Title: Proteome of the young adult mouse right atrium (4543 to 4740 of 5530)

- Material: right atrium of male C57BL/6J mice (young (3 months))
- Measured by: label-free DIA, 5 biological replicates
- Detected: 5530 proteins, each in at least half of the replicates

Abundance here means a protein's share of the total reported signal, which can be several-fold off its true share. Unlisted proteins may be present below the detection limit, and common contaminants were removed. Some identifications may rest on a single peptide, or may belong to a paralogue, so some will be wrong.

- Gtf3c4 General transcription factor 3C polypeptide 4; 3.5 ppm
- Bud13 BUD13 homolog; 3.5 ppm
- Nup50 Nuclear pore complex protein Nup50; 3.5 ppm
- Aga N(4)-(beta-N-acetylglucosaminyl)-L-asparaginase; 3.5 ppm
- Ces1f Carboxylesterase 1F; 3.5 ppm
- Bod1l Biorientation of chromosomes in cell division protein 1-like 1; 3.5 ppm
- Tubgcp3 Gamma-tubulin complex component 3; 3.5 ppm
- Cd59a CD59A glycoprotein; 3.5 ppm
- Pip5k1a Phosphatidylinositol 4-phosphate 5-kinase type-1 alpha; 3.4 ppm
- Mtus2 Microtubule-associated tumor suppressor candidate 2 homolog; 3.4 ppm
- Clip2 CAP-Gly domain-containing linker protein 2; 3.4 ppm
- Purg Purine-rich element-binding protein gamma; 3.4 ppm
- Chm Rab proteins geranylgeranyltransferase component A 1; 3.4 ppm
- Plp1 Myelin proteolipid protein; 3.4 ppm
- Ptdss1 Phosphatidylserine synthase 1; 3.4 ppm
- Ebf2 Transcription factor COE2; 3.4 ppm
- Tmub1 Transmembrane and ubiquitin-like domain-containing protein 1; 3.4 ppm
- Aspa Aspartoacylase; 3.4 ppm
- Zhx3 Zinc fingers and homeoboxes protein 3; 3.4 ppm
- Hp Haptoglobin; 3.4 ppm
- Evl Ena/VASP-like protein; 3.4 ppm
- Smurf2 E3 ubiquitin-protein ligase SMURF2; 3.4 ppm
- Eral1 GTPase Era, mitochondrial; 3.4 ppm
- Fam120b Constitutive coactivator of peroxisome proliferator-activated receptor gamma; 3.4 ppm
- Epb41l1 Band 4.1-like protein 1; 3.4 ppm
- Nadsyn1 Glutamine-dependent NAD(+) synthetase; 3.4 ppm
- Uvrag UV radiation resistance-associated protein; 3.4 ppm
- Aspscr1 Tether containing UBX domain for GLUT4; 3.4 ppm
- Slc41a3 Solute carrier family 41 member 3; 3.4 ppm
- Kcnq1 Potassium voltage-gated channel subfamily KQT member 1; 3.4 ppm
- Arfgap1 ADP-ribosylation factor GTPase-activating protein 1; 3.4 ppm
- Abcg2 Broad substrate specificity ATP-binding cassette transporter ABCG2; 3.4 ppm
- Crybg3 Beta/gamma crystallin domain-containing protein 3; 3.4 ppm
- Mre11 Double-strand break repair protein MRE11; 3.4 ppm
- Uqcc3 Ubiquinol-cytochrome-c reductase complex assembly factor 3; 3.4 ppm
- Man1a2 Mannosyl-oligosaccharide 1,2-alpha-mannosidase IB; 3.4 ppm
- Lrrc14b Leucine-rich repeat-containing protein 14B; 3.4 ppm
- Snx8 Sorting nexin-8; 3.4 ppm
- Klhl9 Kelch-like protein 9; 3.4 ppm
- Cyp51a1 Lanosterol 14-alpha demethylase; 3.4 ppm
- Ulk1 Serine/threonine-protein kinase ULK1; 3.4 ppm
- Fam114a2 Protein FAM114A2; 3.4 ppm
- Dmxl1 DmX-like protein 1; 3.3 ppm
- Slc35b4 Nucleotide sugar transporter SLC35B4; 3.3 ppm
- Rhod Rho-related GTP-binding protein RhoD; 3.3 ppm
- Ubqln2 Ubiquilin-2; 3.3 ppm
- Leng1 Leukocyte receptor cluster member 1 homolog; 3.3 ppm
- Serpinf2 Alpha-2-antiplasmin; 3.3 ppm
- Plcb1 1-phosphatidylinositol 4,5-bisphosphate phosphodiesterase beta-1; 3.3 ppm
- Shroom2 Protein Shroom2; 3.3 ppm
- Tex2 Testis-expressed protein 2; 3.3 ppm
- Eif2b2 Translation initiation factor eIF2B subunit beta; 3.3 ppm
- Bola2 BolA-like protein 2; 3.3 ppm
- Entpd4 Ectonucleoside triphosphate diphosphohydrolase 4; 3.3 ppm
- Sp1 Transcription factor Sp1; 3.3 ppm
- Psme3 Proteasome activator complex subunit 3; 3.3 ppm
- Tbc1d10a TBC1 domain family member 10A; 3.3 ppm
- St3gal5 Lactosylceramide alpha-2,3-sialyltransferase; 3.3 ppm
- Hcn4 Potassium/sodium hyperpolarization-activated cyclic nucleotide-gated channel 4; 3.3 ppm
- Ap4b1 AP-4 complex subunit beta-1; 3.3 ppm
- Rad21 Double-strand-break repair protein rad21 homolog; 3.3 ppm
- Wapl Wings apart-like protein homolog; 3.3 ppm
- Tgfb1 Transforming growth factor beta-1 proprotein; 3.3 ppm
- Rwdd1 RWD domain-containing protein 1; 3.3 ppm
- Dpy19l1 Protein C-mannosyl-transferase DPY19L1; 3.3 ppm
- Q922M7 Ashwin; 3.3 ppm
- Myo1g Unconventional myosin-Ig; 3.3 ppm
- Elp2 Elongator complex protein 2; 3.3 ppm
- Relch RAB11-binding protein RELCH; 3.3 ppm
- Gtpbp10 GTP-binding protein 10; 3.3 ppm
- Arhgef18 Rho guanine nucleotide exchange factor 18; 3.3 ppm
- Wdr6 tRNA (34-2'-O)-methyltransferase regulator WDR6; 3.3 ppm
- Shfl Shiftless antiviral inhibitor of ribosomal frameshifting protein homolog; 3.3 ppm
- Pik3ca Phosphatidylinositol 4,5-bisphosphate 3-kinase catalytic subunit alpha isoform; 3.3 ppm
- Alg3 Dol-P-Man:Man(5)GlcNAc(2)-PP-Dol alpha-1,3-mannosyltransferase; 3.2 ppm
- Adgrl2 Adhesion G protein-coupled receptor L2; 3.2 ppm
- Ptdss2 Phosphatidylserine synthase 2; 3.2 ppm
- Ece1 Endothelin-converting enzyme 1; 3.2 ppm
- Pde4d 3',5'-cyclic-AMP phosphodiesterase 4D; 3.2 ppm
- Psmb9 Proteasome subunit beta type-9; 3.2 ppm
- Mtrf1l Peptide chain release factor 1-like, mitochondrial; 3.2 ppm
- Sash1 SAM and SH3 domain-containing protein 1; 3.2 ppm
- Cox4i2 Cytochrome c oxidase subunit 4 isoform 2, mitochondrial; 3.2 ppm
- Kct2 Keratinocyte-associated transmembrane protein 2; 3.2 ppm
- Cpm Carboxypeptidase M; 3.2 ppm
- Smoc2 SPARC-related modular calcium-binding protein 2; 3.2 ppm
- Bin2 Bridging integrator 2; 3.2 ppm
- Ralgapa2 Ral GTPase-activating protein subunit alpha-2; 3.2 ppm
- Zc3h14 Zinc finger CCCH domain-containing protein 14; 3.2 ppm
- Fbxw11 F-box/WD repeat-containing protein 11; 3.2 ppm
- Mtres1 Mitochondrial transcription rescue factor 1; 3.2 ppm
- Dtx3l E3 ubiquitin-protein ligase DTX3L; 3.2 ppm
- Adam9 Disintegrin and metalloproteinase domain-containing protein 9; 3.2 ppm
- Cc2d1a Coiled-coil and C2 domain-containing protein 1A; 3.2 ppm
- Alg14 UDP-N-acetylglucosamine transferase subunit ALG14; 3.2 ppm
- Snx30 Sorting nexin-30; 3.2 ppm
- Ascc2 Activating signal cointegrator 1 complex subunit 2; 3.2 ppm
- Smg7 Nonsense-mediated mRNA decay factor SMG7; 3.2 ppm
- Dcaf1 DDB1- and CUL4-associated factor 1; 3.2 ppm
- Aif1l Allograft inflammatory factor 1-like; 3.2 ppm
- Asb8 Ankyrin repeat and SOCS box protein 8; 3.2 ppm
- Mgat2 Alpha-1,6-mannosyl-glycoprotein 2-beta-N-acetylglucosaminyltransferase; 3.2 ppm
- Tmem192 Transmembrane protein 192; 3.2 ppm
- Nsun6 tRNA (cytosine(72)-C(5))-methyltransferase NSUN6; 3.2 ppm
- Dnajc1 DnaJ homolog subfamily C member 1; 3.2 ppm
- Dhx57 Putative ATP-dependent RNA helicase DHX57; 3.2 ppm
- Pik3c2a Phosphatidylinositol 4-phosphate 3-kinase C2 domain-containing subunit alpha; 3.2 ppm
- Mycbp2 E3 ubiquitin-protein ligase MYCBP2; 3.2 ppm
- Cep97 Centrosomal protein of 97 kDa; 3.2 ppm
- F8a1 40-kDa huntingtin-associated protein; 3.2 ppm
- Myo5a Unconventional myosin-Va; 3.2 ppm
- Thada tRNA (32-2'-O)-methyltransferase regulator THADA; 3.2 ppm
- Mthfd2l Bifunctional methylenetetrahydrofolate dehydrogenase/cyclohydrolase 2, mitochondrial; 3.1 ppm
- Ttc5 Tetratricopeptide repeat protein 5; 3.1 ppm
- Prpf39 Pre-mRNA-processing factor 39; 3.1 ppm
- Dennd1b DENN domain-containing protein 1B; 3.1 ppm
- Tbc1d2b TBC1 domain family member 2B; 3.1 ppm
- Tab2 TGF-beta-activated kinase 1 and MAP3K7-binding protein 2; 3.1 ppm
- Fnbp1l Formin-binding protein 1-like; 3.1 ppm
- Tysnd1 Peroxisomal leader peptide-processing protease; 3.1 ppm
- Polg DNA polymerase subunit gamma-1; 3.1 ppm
- Pdss2 All trans-polyprenyl-diphosphate synthase PDSS2; 3.1 ppm
- Cdk5rap3 CDK5 regulatory subunit-associated protein 3; 3.1 ppm
- Srpx Sushi-repeat-containing protein SRPX; 3.1 ppm
- Gab1 GRB2-associated-binding protein 1; 3.1 ppm
- Taf7 Transcription initiation factor TFIID subunit 7; 3.1 ppm
- Vps41 Vacuolar protein sorting-associated protein 41 homolog; 3.1 ppm
- Wdfy3 WD repeat and FYVE domain-containing protein 3; 3.1 ppm
- Stim2 Stromal interaction molecule 2; 3.1 ppm
- Rnf207 RING finger protein 207; 3.1 ppm
- Cxcl12 Stromal cell-derived factor 1; 3.1 ppm
- Ogg1 N-glycosylase/DNA lyase; 3.1 ppm
- Rbpj Recombining binding protein suppressor of hairless; 3.1 ppm
- Cenpa Histone H3-like centromeric protein A; 3.1 ppm
- Serpinb8 Serpin B8; 3.1 ppm
- Syf2 Pre-mRNA-splicing factor SYF2; 3.1 ppm
- Gpr89 Golgi pH regulator; 3.1 ppm
- Bmx Cytoplasmic tyrosine-protein kinase BMX; 3.1 ppm
- Polrmt DNA-directed RNA polymerase, mitochondrial; 3.1 ppm
- Hspa14 Heat shock 70 kDa protein 14; 3.1 ppm
- Magi1 Membrane-associated guanylate kinase, WW and PDZ domain-containing protein 1; 3.1 ppm
- Ranbp9 Ran-binding protein 9; 3.1 ppm
- Rabl3 Rab-like protein 3; 3.1 ppm
- Adck5 Uncharacterized aarF domain-containing protein kinase 5; 3.1 ppm
- Lsg1 Large subunit GTPase 1 homolog; 3.1 ppm
- Dock2 Dedicator of cytokinesis protein 2; 3.1 ppm
- Camsap1 Calmodulin-regulated spectrin-associated protein 1; 3.1 ppm
- Apbb1 Amyloid beta precursor protein binding family B member 1; 3.1 ppm
- Tut7 Terminal uridylyltransferase 7; 3.1 ppm
- Ppm1g Protein phosphatase 1G; 3 ppm
- Ints4 Integrator complex subunit 4; 3 ppm
- Septin10 Septin-10; 3 ppm
- Vezt Vezatin; 3 ppm
- Zer1 Protein zer-1 homolog; 3 ppm
- Pcna Proliferating cell nuclear antigen; 3 ppm
- Ubp1 Upstream-binding protein 1; 3 ppm
- Rit1 GTP-binding protein Rit1; 3 ppm
- Wdr45 WD repeat domain phosphoinositide-interacting protein 4; 3 ppm
- Dennd5a DENN domain-containing protein 5A; 3 ppm
- Nova2 RNA-binding protein Nova-2; 3 ppm
- Cdk16 Cyclin-dependent kinase 16; 3 ppm
- Prkch Protein kinase C eta type; 3 ppm
- Fndc3a Fibronectin type-III domain-containing protein 3A; 3 ppm
- Ccdc90b Coiled-coil domain-containing protein 90B, mitochondrial; 3 ppm
- Pus7 Pseudouridylate synthase 7 homolog; 3 ppm
- Larp4 La-related protein 4; 3 ppm
- Dnajc2 DnaJ homolog subfamily C member 2; 3 ppm
- Smad3 Mothers against decapentaplegic homolog 3; 3 ppm
- Mme Neprilysin; 3 ppm
- Nr2f2 COUP transcription factor 2; 3 ppm
- Fibp Acidic fibroblast growth factor intracellular-binding protein; 3 ppm
- Evpl Envoplakin; 3 ppm
- Surf6 Surfeit locus protein 6; 3 ppm
- Abl1 Tyrosine-protein kinase ABL1; 3 ppm
- Apod Apolipoprotein D; 3 ppm
- Bloc1s1 Biogenesis of lysosome-related organelles complex 1 subunit 1; 3 ppm
- Fam76a Protein FAM76A; 3 ppm
- Rragd Ras-related GTP-binding protein D; 3 ppm
- Ptprj Receptor-type tyrosine-protein phosphatase eta; 3 ppm
- Snupn Snurportin-1; 3 ppm
- Kcmf1 E3 ubiquitin-protein ligase KCMF1; 3 ppm
- Nelfe Negative elongation factor E; 3 ppm
- Sbno1 Protein strawberry notch homolog 1; 3 ppm
- Magi3 Membrane-associated guanylate kinase, WW and PDZ domain-containing protein 3; 3 ppm
- Prnp Major prion protein; 3 ppm
- Kcnk3 Potassium channel subfamily K member 3; 3 ppm
- Dnajc16 DnaJ homolog subfamily C member 16; 3 ppm
- Ihh Indian hedgehog protein; 3 ppm
- Ctu2 Cytoplasmic tRNA 2-thiolation protein 2; 3 ppm
- Rgl3 Ral guanine nucleotide dissociation stimulator-like 3; 3 ppm
- Tcf25 Ribosome quality control complex subunit TCF25; 3 ppm
- Ankrd13a Ankyrin repeat domain-containing protein 13A; 3 ppm
- S1pr1 Sphingosine 1-phosphate receptor 1; 2.9 ppm
- Arid1b AT-rich interactive domain-containing protein 1B; 2.9 ppm
- Acat2 Acetyl-CoA acetyltransferase, cytosolic; 2.9 ppm
- Nup58 Nucleoporin p58/p45; 2.9 ppm
- Wdr41 WD repeat-containing protein 41; 2.9 ppm
- Brd2 Bromodomain-containing protein 2; 2.9 ppm